**Salicyluric acid**

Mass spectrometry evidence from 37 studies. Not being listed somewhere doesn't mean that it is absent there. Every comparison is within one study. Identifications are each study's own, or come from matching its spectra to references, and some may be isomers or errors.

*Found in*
blood plasma (Homo sapiens) — 12 studies
blood serum (Homo sapiens) — 6 studies
urine (Homo sapiens) — 4 studies
feces (Homo sapiens) — 3 studies
blood plasma (Mus musculus) — 3 studies
blood serum (Homo sapiens with Plasmodium falciparum) — 1 study
liver (Homo sapiens) — 1 study
xenograft tumor (Homo sapiens with Mus musculus) — 1 study
thyroid (Homo sapiens) — 1 study
clear cell renal cell carcinoma (Homo sapiens) — 1 study
kidney (Homo sapiens) — 1 study
liver (Macaca fascicularis) — 1 study
blood serum (Macaca fascicularis) — 1 study
hepatic portal vein serum (Macaca fascicularis) — 1 study
lung (Mus musculus) — 1 study
blood serum (Mus musculus) — 1 study
blood plasma (Mus musculus with Plasmodium chabaudi) — 1 study
cecum (Mus musculus) — 1 study
bladder (Mus musculus) — 1 study
kidney (Mus musculus) — 1 study
quadriceps muscle (Mus musculus) — 1 study
stomach contents (Mus musculus) — 1 study
feces (Mus musculus) — 1 study
feces (Mus musculus with Limosilactobacillus reuteri) — 1 study
urine (Rattus norvegicus) — 1 study
kidney (Rattus norvegicus) — 1 study
blood plasma (Rattus norvegicus) — 1 study
seed (Vigna unguiculata) — 1 study

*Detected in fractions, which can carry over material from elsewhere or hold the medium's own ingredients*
BeWo cells, culture medium (Homo sapiens) — 1 study
culture medium (Homo sapiens) — 1 study

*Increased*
liver of male C57BL/6NCrl mice; 24-month-old vs 3-month-old: 3.3× (n=7)

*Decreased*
plasma of female NZO/HILtJ mice; Plasmodium chabaudi infection vs uninfected: 1.9× (n=10)
feces of infants and young children; age 24 months vs birth: 6.8× (n=40)
feces of infants and young children; age 2 months vs birth: 4.7× (n=40)
seeds of cowpea (Vigna unguiculata); germinated 24 h (30 °C, 6 h light, 110% water) vs soaked 5 h: 7.4× (n=3)